# Protein phosphatase 1 regulatory subunit 12C (Ppp1r12c), Mus musculus

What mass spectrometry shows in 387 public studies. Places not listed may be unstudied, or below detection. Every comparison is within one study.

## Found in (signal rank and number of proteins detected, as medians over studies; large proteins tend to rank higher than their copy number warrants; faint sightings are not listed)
* intestinal smooth muscle: no. 200 of 960 (1 study)
* large intestine: no. 600 of 7300 (1 study)
* cecum: no. 690 of 4200 (1 study)
* middle cerebral artery: no. 380 of 1100 (1 study)
* glomeruli: no. 1400 of 9700 (1 study)
* stomach: no. 1300 of 7700 (3 studies, 780 to 1300)
* aortic arch: no. 680 of 1900 (2 studies, 420 to 930)
* podocytes: no. 1300 of 7400 (1 study)
* aortic root: no. 770 of 2400 (1 study)
* sperm: no. 810 of 2700 (1 study)
* kidney glomerulus: no. 1600 of 8800 (1 study)
* intestine: no. 1500 of 7600 (3 studies, 1100 to 1700)
* mast cells: no. 1500 of 6600 (1 study)
* colon: no. 1100 of 3300 (12 studies, middle half 840 to 1400)
* intestinal crypts: no. 1200 of 4100 (1 study)
* diaphragm: no. 1500 of 6100 (1 study)
* intestinal villus: no. 620 of 1000 (1 study)
* liver endothelial cells: no. 1300 of 4100 (1 study)
* lung fibroblasts: no. 1700 of 7100 (1 study)
* thoracic aorta: no. 1800 of 7900 (1 study)
* aorta: no. 1300 of 4000 (4 studies, 950 to 1500)
* bone marrow inflammatory monocytes: no. 1700 of 6700 (1 study)
* liver sinusoidal endothelial cells: no. 1700 of 6500 (1 study)
* cecal submucosal edema: no. 940 of 2100 (1 study)
* cardiac endothelial cells: no. 990 of 2100 (1 study)
* circle of Willis: no. 1400 of 4000 (1 study)
* intestinal crypt (Paneth cell-enriched): no. 690 of 1000 (1 study)
* mesangial cells: no. 1300 of 3500 (1 study)
* lung: no. 1700 of 5800 (17 studies, middle half 1500 to 1900)
* cardiac outflow tract: no. 1800 of 6200 (1 study)
* bEnd.3 cells: no. 1700 of 5300 (2 studies, 1100 to 2300)
* colon (Mus musculus with Citrobacter rodentium): no. 1600 of 4700 (1 study)
* midbrain: no. 1700 of 5100 (1 study)
* gonadal adipose tissue: no. 1900 of 6400 (1 study)
* bone marrow-derived macrophages: no. 2000 of 6200 (8 studies, middle half 1500 to 2200)
* right atrium: no. 1900 of 5500 (2 studies)
* thalamus: no. 2500 of 8800 (1 study)
* muscle: no. 1600 of 3500 (1 study)
* forebrain: no. 2300 of 7600 (1 study)
* superior mesenteric artery: no. 1300 of 2400 (1 study)
* activated CD4+ T cells: no. 1800 of 4600 (2 studies, 1800 to 1900)
* glomerular endothelial cells: no. 1700 of 4000 (1 study)
* glomerulus: no. 1900 of 5100 (4 studies, 1100 to 2400)
* jejunum: no. 2200 of 6700 (2 studies, 1400 to 3100)
* visceral adipose tissue: no. 2200 of 6300 (2 studies, 1100 to 3200)
* naive CD4+ T cells: no. 1800 of 4200 (2 studies, 1600 to 2000)
* heart: no. 1800 of 4400 (22 studies, middle half 1600 to 2200)
* peritoneal macrophages: no. 2300 of 6800 (1 study)
* B16-F10 cells: no. 2400 of 7400 (1 study)
* epididymal white adipose tissue: no. 2200 of 6200 (3 studies, 2100 to 3300)
* heart left ventricle: no. 1900 of 4600 (4 studies, 1100 to 2300)
* Th2 cells: no. 2400 of 7200 (2 studies, 2100 to 2800)
* distal colon: no. 2300 of 6000 (1 study)
* left atrium: no. 2100 of 5300 (2 studies, 2100 to 2200)
* spleen: no. 2500 of 7500 (9 studies, middle half 1900 to 3000)
* induced regulatory T cells: no. 1800 of 3800 (1 study)
* subcutaneous white adipose tissue: no. 2500 of 7100 (2 studies, 1900 to 3100)
* lung neutrophils: no. 1900 of 4000 (2 studies, 1600 to 2200)
* left ventricle: no. 2100 of 4800 (5 studies, 1600 to 2400)
* MutuDC cells: no. 2400 of 6400 (1 study)
* mIMCD3 cells: no. 2300 of 5400 (1 study)
* muscle stem cells: no. 2400 of 5900 (2 studies, 2000 to 2700)
* immortalized bone marrow-derived macrophages: no. 2100 of 4400 (5 studies, 740 to 4100)
* right ventricle: no. 2200 of 4900 (3 studies, 2000 to 2400)
* brain: no. 2400 of 6000 (25 studies, middle half 2000 to 3200)
* skeletal muscle: no. 1900 of 3700 (6 studies, 1600 to 5000)
* testis: no. 2800 of 7800 (4 studies, 1500 to 3300)
* kidney tubules: no. 2500 of 6100 (2 studies, 1300 to 3600)
* olfactory bulb: no. 2300 of 5200 (2 studies, 2000 to 2700)
* dentate gyrus: no. 2200 of 4700 (1 study)
* tenocytes: no. 2600 of 6200 (1 study)
* proximal colon: no. 2500 of 5900 (1 study)
* B16 cells: no. 2500 of 5600 (1 study)
* cerebral cortex: no. 2700 of 6700 (8 studies, middle half 2600 to 2800)
* small intestine: no. 2600 of 6000 (2 studies, 1200 to 3900)
* cardiomyocytes: no. 2500 of 5800 (2 studies, 1700 to 3300)
* dorsal root ganglion: no. 3100 of 8800 (2 studies, 2100 to 4200)
* natural killer cells: no. 2300 of 4600 (1 study)
* tendon: no. 2000 of 3600 (1 study)
* subcutaneous adipose tissue: no. 2700 of 6200 (2 studies, 1900 to 3500)
* kidney: no. 2600 of 5800 (14 studies, middle half 2400 to 3400)
* cerebellum: no. 2800 of 6300 (6 studies, 1000 to 3600)
* striatum: no. 2700 of 5700 (7 studies, 1800 to 3300)
* fibroblasts: no. 2800 of 6400 (2 studies, 2300 to 3300)
* hippocampus: no. 2600 of 5200 (25 studies, middle half 2200 to 3000)
* E0771 cells: no. 2800 of 6000 (1 study)
* Th17 cells: no. 2800 of 6000 (1 study)
* muscle-tendon junction: no. 2100 of 3400 (1 study)
* macrophages: no. 2700 of 5500 (2 studies, 2600 to 2700)
* hepatocytes: no. 3000 of 6600 (3 studies, 1100 to 3300)
* cultured hippocampal neurons: no. 2400 of 4400 (1 study)
* bone marrow neutrophils: no. 2300 of 4000 (3 studies, 2300 to 2500)
* ovary: no. 3100 of 6900 (2 studies, 3000 to 3100)
* synovial fluid cells: no. 2100 of 3100 (1 study)
* astrocytes: no. 3100 of 6800 (2 studies, 1900 to 4200)
* ileum: no. 2900 of 6100 (1 study)
* spinal cord: no. 2700 of 5300 (2 studies, 1800 to 3700)
* pancreatic islets: no. 2900 of 5900 (5 studies, 270 to 3600)
* skin fibroblasts: no. 2800 of 5400 (1 study)
* brown adipose tissue: no. 2900 of 6000 (3 studies, 2500 to 3400)
* quadriceps muscle: no. 2500 of 4200 (2 studies, 1300 to 3700)
* lung tumor: no. 2800 of 5500 (1 study)
* embryonic fibroblasts: no. 3200 of 6900 (12 studies, middle half 2400 to 3700)
* primary neurons: no. 3700 of 9200 (1 study)
* skin: no. 2900 of 5500 (2 studies, 1600 to 4300)
* sciatic nerve: no. 3300 of 6700 (4 studies, 1900 to 4000)
* MIN6 cells: no. 3600 of 8300 (1 study)
* cytotoxic T cells: no. 3300 of 6700 (4 studies, 3100 to 3600)
* lung adenocarcinoma cells: no. 3000 of 5500 (1 study)
* C2C12 cells: no. 3400 of 7200 (1 study)
* NIH-3T3 cells: no. 3200 of 6200 (2 studies, 3100 to 3300)
* gastruloids: no. 3000 of 5500 (1 study)
* cultured microglia: no. 3400 of 7000 (1 study)
* microglia: no. 3300 of 6300 (7 studies, 2500 to 4900)
* liver: no. 3300 of 6400 (31 studies, middle half 2500 to 3700)
* blood progenitor cells: no. 3800 of 8300 (1 study)
* MEF cells: no. 3000 of 5100 (1 study)
* hippocampal neurons: no. 3600 of 7300 (2 studies, 3300 to 3800)
* pericytes: no. 3000 of 5000 (1 study)
* hypothalamus: no. 3400 of 6300 (5 studies, 2300 to 4200)
* cortical neurons (Mus musculus with West Nile virus): no. 3000 of 4800 (1 study)
* prefrontal cortex: no. 3200 of 5600 (4 studies, 2300 to 3400)
* CD4+ T cells: no. 3700 of 7400 (3 studies, 3500 to 4600)
* blood myeloid cells: no. 3300 of 6000 (1 study)
* soleus muscle: no. 3000 of 5000 (3 studies, 3000 to 3300)
* adipose tissue: no. 3500 of 6500 (1 study)
* brain endothelial cells: no. 2800 of 4300 (5 studies, 1700 to 4000)
* lymph node T cells: no. 3600 of 7000 (1 study)
* cortical neurons: no. 3400 of 6200 (4 studies, 1500 to 4300)
* RAW264.7 cells: no. 3400 of 6200 (1 study)
* gonadal white adipocytes: no. 3800 of 7600 (1 study)
* neuroblastoma tumor: no. 4000 of 8200 (2 studies, 2100 to 5900)
* AML cells: no. 3300 of 5600 (1 study)
* calvarial osteoblasts: no. 3100 of 4800 (1 study)
* embryo head: no. 3800 of 7400 (1 study)
* AML12 cells: no. 3400 of 5800 (2 studies, 2800 to 4000)
* bone marrow: no. 3900 of 7600 (2 studies, 3100 to 4700)
* splenic red pulp macrophages: no. 3600 of 6400 (1 study)
* pancreas: no. 3900 of 7400 (2 studies, 3000 to 4800)
* hepatoma cells: no. 4200 of 8600 (1 study)
* embryonic stem cells: no. 3700 of 6400 (7 studies, 2000 to 4200)
* retina: no. 3900 of 7300 (3 studies, 1800 to 4100)
* preosteoclasts: no. 3400 of 5600 (1 study)
* spinal cord stem cell cultures: no. 3200 of 4900 (1 study)
* BV-2 cells: no. 4000 of 7100 (2 studies, 3200 to 4800)
* T cells: no. 4000 of 7400 (1 study)
* CD8+ T cells: no. 3900 of 6800 (9 studies, middle half 3800 to 4100)
* J774A.1 cells: no. 3700 of 5900 (1 study)
* BMA3.1A7 cells: no. 3600 of 5500 (1 study)
* paw skin: no. 4000 of 6900 (2 studies, 4000 to 4100)
* hippocampal graft (Homo sapiens with Mus musculus): no. 4300 of 7600 (1 study)
* pancreatic cancer cells: no. 4100 of 7100 (1 study)
* LLC cells: no. 3600 of 5500 (1 study)
* femur: no. 3900 of 6200 (1 study)
* nucleus accumbens: no. 3600 of 5400 (1 study)
* Neuro-2a cells: no. 4200 of 7200 (2 studies, 3700 to 4700)
* pelvis: no. 3900 of 6100 (1 study)
* spleen B cells: no. 3900 of 5900 (2 studies, 3700 to 4100)
* MH22a cells: no. 4100 of 6300 (1 study)
* γδT17 cells: no. 4000 of 6100 (1 study)
* ML-1 cells: no. 4400 of 7000 (1 study)
* spinal cord macrophages: no. 4800 of 8400 (1 study)
* activated B cells: no. 4700 of 7800 (2 studies, 3900 to 5400)
* thymus: no. 4700 of 7900 (2 studies, 4400 to 5000)
* B cells: no. 4400 of 6800 (2 studies, 3700 to 5100)
* Hepa 1-6 cells: no. 4700 of 7800 (1 study)
* forearm bone: no. 4300 of 6400 (1 study)
* spermatogonia: no. 4600 of 7300 (1 study)
* intestinal epithelial cells: no. 4600 of 7300 (1 study)
* cortex: no. 4500 of 6700 (1 study)
* colon epithelial cells: no. 4700 of 7300 (2 studies, 4300 to 5200)
* cortical astrocytes: no. 4500 of 6500 (1 study)
* round spermatids: no. 4700 of 7000 (1 study)
* somites: no. 4900 of 7500 (1 study)
* spermatocytes: no. 4800 of 7000 (1 study)
* anterior presomitic mesoderm: no. 5100 of 7500 (1 study)
* posterior presomitic mesoderm: no. 5100 of 7400 (1 study)
* IMG microglial cells: no. 5400 of 8100 (1 study)

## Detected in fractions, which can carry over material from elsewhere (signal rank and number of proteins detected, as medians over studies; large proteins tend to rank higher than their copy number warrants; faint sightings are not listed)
* heart left ventricle, soluble fraction: no. 1100 of 5500 (1 study)
* lung, nuclear extract: no. 1300 of 7400 (1 study)
* brain microvessels, microvascular fragments: no. 2100 of 9100 (1 study)
* bone marrow, cytoplasm: no. 2100 of 8000 (1 study)
* kidney, nuclear extract: no. 2000 of 7200 (1 study)

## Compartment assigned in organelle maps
* actin-binding proteins: cortical neurons, primary neurons

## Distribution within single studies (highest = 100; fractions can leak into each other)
* mesangial cells 100, glomerular endothelial cells 71, podocytes 21
* intestinal smooth muscle 100, intestinal villus 29, intestinal crypt (Paneth cell-enriched) 17
* microglia 100, cultured microglia 90, BV-2 cells 37
* large intestine 100, stomach 66, heart 46, small intestine 36, down to bone marrow 12

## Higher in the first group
* splenic CD23+ B cells from mice, purified and stimulated in vitro | TLR9 ligand added vs none, in wild-type B cells stimulated with anti-IgM and anti-CD40 | 1.4-fold (n=4)
* splenic CD23+ B cells from mice, purified and stimulated in vitro | TLR9 ligand added vs none, in Rock1 knockout B cells stimulated with anti-IgM and anti-CD40 | 1.4-fold (n=4)
* B cells purified from lymph nodes of adult C57BL/6 mice | anti-CD40 + IL-4 (40 h) vs naive | 1.8-fold (n=3)
* B cells purified from lymph nodes of adult C57BL/6 mice | anti-IgM + IL-4 (40 h) vs naive | 1.9-fold (n=3)
* brain of C57BL/6J mice | 4 weeks vs 1 week of age | 1.8-fold (n=9)
* epididymal visceral white adipose tissue of mice | 8 weeks high-fat diet vs 8 weeks regular chow | 3-fold (n=5)
* epididymal visceral white adipose tissue of mice | 4 weeks high-fat diet then 4 weeks chow vs 8 weeks regular chow | 4.4-fold (n=5)
* neutrophils differentiated from mouse Hoxb8 cells for 4 days vs mouse Hoxb8 cell-derived progenitors, before differentiation | day 4 neutrophils vs day 0 progenitors, control cells | 1.5-fold (n=3)
* mouse MH22a hepatoma cells | tirapazamine-resistant subline (kept in 5 µM tirapazamine) vs parental line | 1.4-fold (n=3)

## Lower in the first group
* aorta arch of adult male Ldlr-/- mice | high-fat diet vs normal chow diet | 1.9-fold (n=5)
* single pre-implantation mouse embryos | FOXO inhibitor vs none, both under mTOR inhibitor for 5 days | 1.8-fold (n=4)
* Ly6C-high CD11b-low monocytes (homeostatic osteoclast precursors) sorted from bone marrow of mice | chronic inflammation vs control, in CD11b-low precursors | 1.7-fold (n=4)
* decellularized extracellular matrix of colon from mice | DSS colitis day 10 vs healthy | 2-fold (n=5)
* decellularized extracellular matrix of colon from mice | DSS colitis day 38 vs healthy | 3-fold (n=5)
* decellularized extracellular matrix of colon from mice | DSS colitis day 80 vs healthy | 1.8-fold (n=5)
* epiblast-like cells differentiated for 48 h from mouse J1 embryonic stem cells vs naive mouse J1 embryonic stem cells cultured in 2i/LIF | epiblast-like cells (48 h differentiation) vs naive embryonic stem cells, both wild type | 1.7-fold (n=3)
* mouse embryonic fibroblast (MEF) cells | osmotic stress (sucrose 450 mosm/L, 24 h) vs control medium, both mock transfected | 1.9-fold (n=5)
* CD11b-positive microglia isolated from cerebrum of mice | APP NL-G-F knock-in vs wild type, 12 months old | 1.6-fold (n=3)
* primary hepatocytes isolated from liver of adult male C57BL/6NTac mice and 2D-cultured vs liver of adult male C57BL/6NTac mice | 24 h 2D culture of primary hepatocytes vs whole liver | 3.6-fold (n=8)
* phagosomes isolated from RAW264.7 mouse macrophages | IFN-γ activation vs resting | 2.2-fold (n=3)
* superior mesenteric artery of 14-week-old mice | smooth muscle-specific LRP1 knockout vs wild type | 1.7-fold (n=4)

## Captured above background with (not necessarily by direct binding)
* streptavidin pull-downs of biotinylated proteins from cortex of adult mice with astrocyte-specific AAV expression | astrocyte TurboID pull-down vs tdTomato control pull-down, both PBS-injected | 2.4-fold (n=3)
* streptavidin pull-downs of biotinylated proteins from brain of adult mice | Nex-TurboID vs wild type without TurboID | 2.2-fold (n=3)
* microcystin-LR bead pull-downs from mouse embryonic fibroblasts | microcystin-LR beads vs empty beads, double knockout cells | 5.9-fold (n=3)

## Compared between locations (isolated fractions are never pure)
* Mus musculus | isolated brain endothelial cells vs full brain tissue | 1.6-fold higher (n=4)
* laser-capture microdissected regions of mouse small intestine | crypt region (Paneth cell-enriched) vs smooth muscle | 4.8-fold lower (n=3)
* heart tissue of mice | left atrium vs left ventricle | 1.6-fold higher (n=3)
* Mus musculus | liver vs brain | 1.6-fold lower (n=2)
* Mus musculus nuclear extract | lung vs liver, ZT7 | 1.9-fold higher (n=3)
* Mus musculus nuclear extract | lung vs liver, ZT10 | 4-fold higher (n=3)
* mouse neural stem cells | nucleus vs whole cell input | 1.7-fold higher (n=4)
* mouse neural stem cells | nucleus vs cytosol | 1.8-fold higher (n=4)
* Mus musculus | podocytes vs endothelial cells | 3-fold lower (n=5)
* Mus musculus | epithelial cell-enriched fraction vs whole jejunum tissue | 1.9-fold lower (n=9)

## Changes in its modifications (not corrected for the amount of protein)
* S403 phosphorylation (Q3UMT1): quiescent primary lung fibroblasts from mice, grown to confluence in culture | 450 mOsm/l medium vs 350 mOsm/l control, both at 37 °C | 1.3-fold higher (n=2)
* S403 phosphorylation (Q3UMT1): quiescent primary lung fibroblasts from mice, grown to confluence in culture | 32 °C vs 37 °C, both in 350 mOsm/l medium | 1.3-fold lower (n=2)
* S406 phosphorylation (Q3UMT1): Erk1-knockout, Erk2-null mouse embryonic stem cells expressing analogue-sensitive Erk2 Q103A and inducible cRAF-ErT2 | 4OHT induction of cRAF-ErT2 (2 h) vs non-induced, both with DMSO | 1.7-fold higher (n=3)
* S411 phosphorylation (Q3UMT1): 3T3-L1 adipocytes differentiated in culture from fibroblasts | BCNU and auranofin (2 h) vs untreated, both without insulin | 3.1-fold higher (n=4)
* S411 phosphorylation (Q3UMT1): 3T3-L1 adipocytes differentiated in culture from fibroblasts | BCNU and auranofin (2 h) vs untreated, both stimulated with insulin | 2.1-fold higher (n=4)
* S411 phosphorylation (Q3UMT1): 3T3-L1 adipocytes differentiated in culture from fibroblasts | insulin stimulation vs no insulin, both untreated | 5.5-fold higher (n=4)
* S411 phosphorylation (Q3UMT1): mouse 3T3-L1 adipocytes differentiated in culture | insulin (100 nM, 10 min) vs no insulin, in control cells | 8.7-fold higher (n=6)
* S411 phosphorylation (Q3UMT1): mouse 3T3-L1 adipocytes differentiated in culture | insulin (100 nM, 10 min) vs no insulin, in chronic insulin-treated cells | 3.3-fold higher (n=4)
* S411 phosphorylation (Q3UMT1): mouse 3T3-L1 adipocytes differentiated in culture | insulin (100 nM, 10 min) vs no insulin, in dexamethasone-treated cells | 9.5-fold higher (n=4)
* S411 phosphorylation (Q3UMT1): mouse 3T3-L1 adipocytes differentiated in culture | insulin (100 nM, 10 min) vs no insulin, in TNF-treated cells | 5.7-fold higher (n=4); this study has 4 more such comparisons
* S411 phosphorylation (Q3UMT1): mouse Ba/F3 pro-B cells expressing JAK2 | EPO vs untreated, wild-type JAK2 | 1.7-fold higher (n=4)
* S411 phosphorylation (Q3UMT1): mouse Ba/F3 pro-B cells expressing JAK2 | ruxolitinib and EPO vs EPO alone, wild-type JAK2 | 3.3-fold lower (n=4)
* S411 phosphorylation (Q3UMT1): mouse Ba/F3 cells expressing FLT3-ITD with the insertion in the juxtamembrane domain | quizartinib (1.5 h) vs untreated | 3.3-fold lower (n=4)
* S411 phosphorylation (Q3UMT1): mouse Ba/F3 cells expressing FLT3-ITD with the insertion in the juxtamembrane domain | quizartinib (24 h) vs untreated | 3.2-fold lower (n=4)
* S411 phosphorylation (Q3UMT1): mouse Ba/F3 cells expressing FLT3-ITD with the insertion in the tyrosine kinase domain | quizartinib (24 h) vs untreated | 3.6-fold lower (n=4)
* S411 phosphorylation (Q3UMT1): ULK1/ULK2 double knockout mouse embryonic fibroblasts | HBSS starvation (1 h) vs fed DMEM, in ULK1-re-expressing cells | 2.5-fold lower (n=5)
* S411 phosphorylation (Q3UMT1): mouse embryonic stem cells (E14TG2a) differentiated towards epiblast-like cells | 5 min of epiblast-like cell induction vs untreated | 3.5-fold higher (n=4)
* S411 phosphorylation (Q3UMT1): mouse embryonic stem cells (E14TG2a) differentiated towards epiblast-like cells | 30 min of epiblast-like cell induction vs untreated | 4.1-fold higher (n=4)
* S411 phosphorylation (Q3UMT1): mouse embryonic stem cells (E14TG2a) differentiated towards epiblast-like cells | 1 h of epiblast-like cell induction vs untreated | 3.3-fold higher (n=4)
* S411 phosphorylation (Q3UMT1): Erk1-knockout, Erk2-null mouse embryonic stem cells expressing analogue-sensitive Erk2 Q103A and inducible cRAF-ErT2 | 4OHT induction of cRAF-ErT2 (2 h) vs non-induced, both with DMSO | 2.5-fold higher (n=3)
* S411 phosphorylation (Q3UMT1): Erk1-knockout, Erk2-null mouse embryonic stem cells expressing analogue-sensitive Erk2 Q103A and inducible cRAF-ErT2 | 1-NM-PP1 vs DMSO pretreatment, both with 4OHT induction | 2-fold lower (n=3)
* S411 phosphorylation (Q3UMT1): quiescent primary lung fibroblasts from mice, grown to confluence in culture | 32 °C vs 37 °C, both in 350 mOsm/l medium | 1.7-fold lower (n=2)
* S431 phosphorylation (Q3UMT1): 3T3-L1 adipocytes differentiated in culture from fibroblasts | BCNU and auranofin (2 h) vs untreated, both without insulin | 1.8-fold lower (n=4)
* S431 phosphorylation (Q3UMT1): 3T3-L1 adipocytes differentiated in culture from fibroblasts | insulin stimulation vs no insulin, both untreated | 1.6-fold lower (n=4)
* S431 phosphorylation (Q3UMT1): mouse 3T3-L1 adipocytes differentiated in culture | dexamethasone vs untreated, both insulin-stimulated | 1.6-fold higher (n=4)
* S431 phosphorylation (Q3UMT1): mouse 3T3-L1 adipocytes differentiated in culture | antimycin A vs untreated, both insulin-stimulated | 2.1-fold higher (n=4)
* S431 phosphorylation (Q3UMT1): mouse 3T3-L1 adipocytes differentiated in culture | dexamethasone vs untreated, both unstimulated | 1.6-fold higher (n=4)
* S431 phosphorylation (Q3UMT1): mouse 3T3-L1 adipocytes differentiated in culture | antimycin A vs untreated, both unstimulated | 2-fold higher (n=4)
* S431 phosphorylation (Q3UMT1): cortex of 4-6 week-old mice | TrkC D240A;D242A knock-in vs wild type | 1.3-fold higher (n=4)
* S431 phosphorylation (Q3UMT1): quiescent primary lung fibroblasts from mice, grown to confluence in culture | 32 °C vs 37 °C, both in 350 mOsm/l medium | 1.4-fold lower (n=2)
* S454 phosphorylation (Q3UMT1): mouse 3T3-L1 adipocytes differentiated in culture | dexamethasone vs untreated, both insulin-stimulated | 1.9-fold higher (n=4)
* S454 phosphorylation (Q3UMT1): mouse 3T3-L1 adipocytes differentiated in culture | TNF vs untreated, both insulin-stimulated | 1.5-fold higher (n=4)
* S454 phosphorylation (Q3UMT1): mouse 3T3-L1 adipocytes differentiated in culture | antimycin A vs untreated, both insulin-stimulated | 2.1-fold higher (n=4)
* S455 phosphorylation (Q3UMT1): quiescent primary lung fibroblasts from mice, grown to confluence in culture | 32 °C vs 37 °C, both in 350 mOsm/l medium | 1.5-fold lower (n=2)
* S647 phosphorylation (Q3UMT1): quiescent primary lung fibroblasts from mice, grown to confluence in culture | 32 °C vs 37 °C, both in 350 mOsm/l medium | 1.6-fold higher (n=2)